CG30415 (Reduction of Rh1, isoform A) in Drosophila melanogaster

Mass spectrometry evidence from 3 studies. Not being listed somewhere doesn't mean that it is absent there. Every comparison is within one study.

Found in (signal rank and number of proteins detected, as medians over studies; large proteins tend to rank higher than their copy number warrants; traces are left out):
  female reproductive tract	no. 490 of 1700 (1 study)
  male accessory gland	no. 470 of 1500 (1 study)
  whole body	no. 820 of 3100 (1 study)

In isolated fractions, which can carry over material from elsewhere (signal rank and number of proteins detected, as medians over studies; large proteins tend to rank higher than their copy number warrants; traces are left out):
  S2 cells, lipid droplets	no. 650 of 4100 (1 study)